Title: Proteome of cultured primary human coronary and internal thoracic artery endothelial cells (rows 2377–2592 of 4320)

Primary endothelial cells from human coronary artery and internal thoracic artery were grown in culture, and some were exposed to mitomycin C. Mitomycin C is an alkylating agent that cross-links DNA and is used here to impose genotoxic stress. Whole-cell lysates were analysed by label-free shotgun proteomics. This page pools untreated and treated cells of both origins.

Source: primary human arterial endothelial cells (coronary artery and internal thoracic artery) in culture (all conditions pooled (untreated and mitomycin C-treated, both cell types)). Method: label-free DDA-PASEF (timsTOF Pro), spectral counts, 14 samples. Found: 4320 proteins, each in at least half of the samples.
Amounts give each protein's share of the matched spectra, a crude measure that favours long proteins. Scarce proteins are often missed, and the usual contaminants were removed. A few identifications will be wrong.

Alpha-globin transcription factor CP2 (TFCP2): 95 ppm; E3 ubiquitin-protein ligase RBX1 (RBX1): 95 ppm; LEM domain-containing protein 2 (LEMD2): 95 ppm; Ribosomal protein uL30-like (RPL7L1): 95 ppm; Enoyl-CoA delta isomerase 1, mitochondrial (ECI1): 95 ppm; Histone H1.4 (H1-4): 95 ppm; Ethanolamine-phosphate cytidylyltransferase (PCYT2): 95 ppm; Cytochrome P450 20A1 (CYP20A1): 95 ppm; Peptidyl-prolyl cis-trans isomerase FKBP11 (FKBP11): 95 ppm; Testis-expressed protein 10 (TEX10): 95 ppm; AP-1 complex subunit sigma-2 (AP1S2): 95 ppm; Synaptojanin-2 (SYNJ2): 95 ppm; Transcriptional repressor p66-beta (GATAD2B): 95 ppm; ADP-ribosylation factor-like protein 3 (ARL3): 95 ppm; U3 small nucleolar RNA-interacting protein 2 (RRP9): 95 ppm; Protein phosphatase inhibitor 2 (PPP1R2): 94 ppm; Ubiquitin-conjugating enzyme E2 H (UBE2H): 94 ppm; Importin-11 (IPO11): 94 ppm; Selenocysteine-specific elongation factor (EEFSEC): 94 ppm; FERM domain-containing protein 8 (FRMD8): 94 ppm; Opioid growth factor receptor (OGFR): 94 ppm; m7GpppX diphosphatase (DCPS): 94 ppm; Charged multivesicular body protein 5 (CHMP5): 93 ppm; Uncharacterized protein FLJ45252 (Q6ZSR9): 93 ppm; Propionyl-CoA carboxylase alpha chain, mitochondrial (PCCA): 93 ppm; Putative RNA-binding protein Luc7-like 1 (LUC7L): 93 ppm; A0A0B4J2D5: 93 ppm.
Ubiquitin carboxyl-terminal hydrolase 4 (USP4): 93 ppm; Transcription elongation factor SPT6 (SUPT6H): 93 ppm; N-alpha-acetyltransferase 25, NatB auxiliary subunit (NAA25): 93 ppm; COMM domain-containing protein 3 (COMMD3): 93 ppm; Vacuolar protein-sorting-associated protein 25 (VPS25): 93 ppm; Serine protease HTRA2, mitochondrial (HTRA2): 93 ppm; Calcitonin gene-related peptide type 1 receptor (CALCRL): 93 ppm; Ribose-5-phosphate isomerase (RPIA): 93 ppm; Antigen peptide transporter 1 (TAP1): 93 ppm; ADP-ribose pyrophosphatase, mitochondrial (NUDT9): 93 ppm; Phospholipid-transporting ATPase IG (ATP11C): 93 ppm; Transcriptional regulator QRICH1 (QRICH1): 93 ppm; Endothelial protein C receptor (PROCR): 92 ppm; Epsin-1 (EPN1): 92 ppm; Small ribosomal subunit protein uS12 (RPS23): 92 ppm; Guanine nucleotide-binding protein-like 3 (GNL3): 92 ppm; Lambda-crystallin homolog (CRYL1): 92 ppm; Golgi to ER traffic protein 4 homolog (GET4): 92 ppm; Protein C-mannosyl-transferase DPY19L1 (DPY19L1): 92 ppm; Pyridoxine-5'-phosphate oxidase (PNPO): 92 ppm; SPATS2-like protein (SPATS2L): 92 ppm; ER membrane protein complex subunit 2 (EMC2): 92 ppm; Pre-mRNA-splicing factor RBM22 (RBM22): 92 ppm; Esterase OVCA2 (OVCA2): 92 ppm; Zinc finger CCCH domain-containing protein 14 (ZC3H14): 92 ppm; Acyl-coenzyme A thioesterase 13 (ACOT13): 92 ppm; Membrane-associated progesterone receptor component 2 (PGRMC2): 92 ppm.
V-type proton ATPase subunit S1 (ATP6AP1): 91 ppm; Endophilin-B2 (SH3GLB2): 91 ppm; Cytosolic purine 5'-nucleotidase (NT5C2): 91 ppm; Protein RER1 (RER1): 91 ppm; DnaJ homolog subfamily B member 1 (DNAJB1): 91 ppm; UBX domain-containing protein 4 (UBXN4): 91 ppm; Protein phosphatase 1 regulatory subunit 12C (PPP1R12C): 91 ppm; Clathrin light chain B (CLTB): 91 ppm; GTPase IMAP family member 8 (GIMAP8): 91 ppm; Protein C10 (C12orf57): 91 ppm; Zinc finger protein 638 (ZNF638): 91 ppm; Dehydrogenase/reductase SDR family member 6 (BDH2): 91 ppm; ATP synthase F(0) complex subunit k, mitochondrial (ATP5MK): 91 ppm; Nucleoplasmin-3 (NPM3): 91 ppm; Dual specificity mitogen-activated protein kinase kinase 3 (MAP2K3): 91 ppm; DNA-directed RNA polymerases I, II, and III subunit RPABC3 (POLR2H): 91 ppm; Monocarboxylate transporter 4 (SLC16A3): 91 ppm; Copper chaperone for superoxide dismutase (CCS): 90 ppm; Protein BUD31 homolog (BUD31): 90 ppm; Charged multivesicular body protein 2a (CHMP2A): 90 ppm; Deoxycytidylate deaminase (DCTD): 90 ppm; Vacuolar protein sorting-associated protein 26C (VPS26C): 90 ppm; Schlafen family member 5 (SLFN5): 90 ppm; Endothelial cell-selective adhesion molecule (ESAM): 90 ppm; NADH dehydrogenase [ubiquinone] iron-sulfur protein 6, mitochondrial (NDUFS6): 90 ppm; SRSF protein kinase 1 (SRPK1): 90 ppm; Protocadherin-12 (PCDH12): 90 ppm.
E3 ubiquitin-protein ligase HECTD3 (HECTD3): 90 ppm; Mitochondrial glutamate carrier 1 (SLC25A22): 90 ppm; Small acidic protein (SMAP): 90 ppm; NADH dehydrogenase [ubiquinone] 1 beta subcomplex subunit 4 (NDUFB4): 90 ppm; Ketosamine-3-kinase (FN3KRP): 89 ppm; Transmembrane emp24 domain-containing protein 3 (TMED3): 89 ppm; Protein FAM91A1 (FAM91A1): 89 ppm; U6 snRNA-associated Sm-like protein LSm6 (LSM6): 89 ppm; Tyrosine-protein kinase BAZ1B (BAZ1B): 89 ppm; Eukaryotic translation initiation factor 2D (EIF2D): 89 ppm; DNA-directed RNA polymerase I subunit RPA1 (POLR1A): 89 ppm; Filamin A-interacting protein 1-like (FILIP1L): 89 ppm; Zinc finger protein ZPR1 (ZPR1): 89 ppm; Prostamide/prostaglandin F synthase (PRXL2B): 89 ppm; Tax1-binding protein 3 (TAX1BP3): 89 ppm; COP9 signalosome complex subunit 8 (COPS8): 89 ppm; Golgin subfamily A member 4 (GOLGA4): 89 ppm; Ubiquitin-fold modifier-conjugating enzyme 1 (UFC1): 88 ppm; Apolipoprotein L2 (APOL2): 88 ppm; Serine/threonine-protein phosphatase 2A 56 kDa regulatory subunit epsilon isoform (PPP2R5E): 88 ppm; Protein FAM3C (FAM3C): 88 ppm; mRNA turnover protein 4 homolog (MRTO4): 88 ppm; Poly(A) polymerase alpha (PAPOLA): 88 ppm; Glia maturation factor beta (GMFB): 88 ppm; Huntingtin (HTT): 88 ppm; Peptidyl-prolyl cis-trans isomerase G (PPIG): 88 ppm; Cytosolic Fe-S cluster assembly factor NUBP1 (NUBP1): 88 ppm.
ATP synthase F(1) complex subunit delta, mitochondrial (ATP5F1D): 88 ppm; Sorting nexin-17 (SNX17): 88 ppm; V-type proton ATPase subunit F (ATP6V1F): 87 ppm; Ubiquitin-conjugating enzyme E2 D3 (UBE2D3): 87 ppm; Roundabout homolog 4 (ROBO4): 87 ppm; Tumor necrosis factor alpha-induced protein 8-like protein 3 (TNFAIP8L3): 87 ppm; Integrin-linked kinase-associated serine/threonine phosphatase 2C (ILKAP): 87 ppm; Small ubiquitin-related modifier 2 (SUMO2): 87 ppm; Golgi integral membrane protein 4 (GOLIM4): 87 ppm; Cytochrome b5 type B (CYB5B): 87 ppm; Arf-GAP with Rho-GAP domain, ANK repeat and PH domain-containing protein 1 (ARAP1): 87 ppm; Ribonucleoside-diphosphate reductase subunit M2 B (RRM2B): 86 ppm; RNA-binding protein 26 (RBM26): 86 ppm; UPF0696 protein C11orf68 (C11orf68): 86 ppm; Large ribosomal subunit protein uL29 (RPL35): 86 ppm; Mothers against decapentaplegic homolog 2 (SMAD2): 86 ppm; Ubiquitin carboxyl-terminal hydrolase 24 (USP24): 86 ppm; Metastasis-associated protein MTA1 (MTA1): 86 ppm; General transcription factor IIE subunit 1 (GTF2E1): 86 ppm; Protein FAM162A (FAM162A): 86 ppm; Short-chain specific acyl-CoA dehydrogenase, mitochondrial (ACADS): 86 ppm; tRNA (guanine-N(7)-)-methyltransferase (METTL1): 85 ppm; Sedoheptulokinase (SHPK): 85 ppm; Ubiquitin-conjugating enzyme E2 E1 (UBE2E1): 85 ppm; Peflin (PEF1): 85 ppm; Heat shock 70 kDa protein 13 (HSPA13): 85 ppm; Phosphoenolpyruvate carboxykinase [GTP], mitochondrial (PCK2): 85 ppm.
Protein canopy homolog 4 (CNPY4): 85 ppm; Small ribosomal subunit protein eS26 (RPS26): 85 ppm; Large ribosomal subunit protein eL31 (RPL31): 85 ppm; Receptor-interacting serine/threonine-protein kinase 1 (RIPK1): 85 ppm; U3 small nucleolar RNA-associated protein 4 homolog (UTP4): 85 ppm; Adenosine 5'-monophosphoramidase HINT2 (HINT2): 85 ppm; Protein FAM98A (FAM98A): 85 ppm; Gamma-glutamylcyclotransferase (GGCT): 85 ppm; Guanine nucleotide-exchange factor SEC12 (PREB): 85 ppm; Interferon-induced 35 kDa protein (IFI35): 85 ppm; Cation-dependent mannose-6-phosphate receptor (M6PR): 85 ppm; Armadillo repeat-containing protein 1 (ARMC1): 84 ppm; NADP-dependent malic enzyme, mitochondrial (ME3): 84 ppm; SEC14-like protein 2 (SEC14L2): 84 ppm; Ubiquitin-associated protein 2 (UBAP2): 84 ppm; Dolichyl-diphosphooligosaccharide--protein glycosyltransferase subunit MAGT1 (MAGT1): 84 ppm; Cytosolic Fe-S cluster assembly factor NUBP2 (NUBP2): 84 ppm; Small ribosomal subunit protein uS5m (MRPS5): 84 ppm; Peptidylprolyl isomerase domain and WD repeat-containing protein 1 (PPWD1): 84 ppm; Receptor-type tyrosine-protein phosphatase alpha (PTPRA): 84 ppm; Protein HTATIP2 (HTATIP2): 84 ppm; Heat shock 70 kDa protein 14 (HSPA14): 84 ppm; Short/branched chain specific acyl-CoA dehydrogenase, mitochondrial (ACADSB): 83 ppm; Renin receptor (ATP6AP2): 83 ppm; Gamma-soluble NSF attachment protein (NAPG): 83 ppm; La-related protein 7 (LARP7): 83 ppm; Vacuolar protein sorting-associated protein 28 homolog (VPS28): 83 ppm.
Junctional cadherin 5-associated protein (JCAD): 83 ppm; Transforming acidic coiled-coil-containing protein 1 (TACC1): 83 ppm; Ephrin-B1 (EFNB1): 83 ppm; Endoplasmic reticulum metallopeptidase 1 (ERMP1): 83 ppm; NADH dehydrogenase [ubiquinone] 1 beta subcomplex subunit 8, mitochondrial (NDUFB8): 83 ppm; Histone H2A.Z (H2AZ1): 83 ppm; 5'-nucleotidase domain-containing protein 1 (NT5DC1): 83 ppm; Dual specificity protein phosphatase 12 (DUSP12): 83 ppm; Signal transducing adapter molecule 2 (STAM2): 83 ppm; N-sulphoglucosamine sulphohydrolase (SGSH): 83 ppm; Thymocyte nuclear protein 1 (THYN1): 83 ppm; Signal transducing adapter molecule 1 (STAM): 83 ppm; Casein kinase I isoform gamma-3 (CSNK1G3): 82 ppm; Four and a half LIM domains protein 3 (FHL3): 82 ppm; Signal peptide peptidase-like 2A (SPPL2A): 82 ppm; GMP reductase 1 (GMPR): 82 ppm; Isochorismatase domain-containing protein 1 (ISOC1): 82 ppm; Golgi phosphoprotein 3 (GOLPH3): 82 ppm; Syntaxin-5 (STX5): 82 ppm; Serine hydrolase RBBP9 (RBBP9): 82 ppm; Polynucleotide 5'-hydroxyl-kinase NOL9 (NOL9): 82 ppm; Caveolin-2 (CAV2): 82 ppm; Mitofusin-2 (MFN2): 82 ppm; Small subunit processome component 20 homolog (UTP20): 81 ppm; GPI-anchor transamidase component PIGT (PIGT): 81 ppm; Cytosolic iron-sulfur assembly component 2B (CIAO2B): 81 ppm; Activating signal cointegrator 1 (TRIP4): 81 ppm.
Glutamine-dependent NAD(+) synthetase (NADSYN1): 81 ppm; GRIP1-associated protein 1 (GRIPAP1): 81 ppm; Deoxyhypusine hydroxylase (DOHH): 81 ppm; Cytochrome c oxidase subunit 6B1 (COX6B1): 81 ppm; Maleylacetoacetate isomerase (GSTZ1): 81 ppm; Pre-mRNA 3'-end-processing factor FIP1 (FIP1L1): 81 ppm; Protein SCO1 homolog, mitochondrial (SCO1): 81 ppm; Signal transducer and activator of transcription 5A (STAT5A): 81 ppm; Golgi-associated PDZ and coiled-coil motif-containing protein (GOPC): 81 ppm; Centrin-2 (CETN2): 81 ppm; Thioredoxin reductase 2, mitochondrial (TXNRD2): 81 ppm; Transmembrane protein 126A (TMEM126A): 81 ppm; G-patch domain and KOW motifs-containing protein (GPKOW): 81 ppm; WD repeat-containing protein 75 (WDR75): 80 ppm; Myelin protein zero-like protein 1 (MPZL1): 80 ppm; Serine--tRNA ligase, mitochondrial (SARS2): 80 ppm; Isoamyl acetate-hydrolyzing esterase 1 homolog (IAH1): 80 ppm; Cystine/glutamate transporter (SLC7A11): 80 ppm; Large ribosomal subunit protein mL45 (MRPL45): 80 ppm; Oxysterol-binding protein-related protein 8 (OSBPL8): 80 ppm; Chitobiosyldiphosphodolichol beta-mannosyltransferase (ALG1): 80 ppm; Diablo IAP-binding mitochondrial protein (DIABLO): 80 ppm; Inner nuclear membrane protein Man1 (LEMD3): 80 ppm; 5-hydroxymethyl-dUMP N-hydrolase (DNPH1): 80 ppm; NADH dehydrogenase [ubiquinone] 1 beta subcomplex subunit 5, mitochondrial (NDUFB5): 80 ppm; Mixed lineage kinase domain-like protein (MLKL): 80 ppm; Adhesion G protein-coupled receptor L4 (ADGRL4): 79 ppm.